## THOC1 (HGNC Symbol), Bos taurus

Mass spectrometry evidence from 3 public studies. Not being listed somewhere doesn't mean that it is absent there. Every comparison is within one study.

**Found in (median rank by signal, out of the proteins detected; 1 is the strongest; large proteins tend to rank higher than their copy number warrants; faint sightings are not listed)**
  peripheral blood lymphocytes | #1000 of 1900 (1 study)
  granulosa cells | #2400 of 4100 (1 study)

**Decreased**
  primary bovine myoblast lines derived from skeletal muscle and expanded in culture; conventional differentiation medium vs undifferentiated myoblasts in myoblast medium: 1.4-fold (n=2)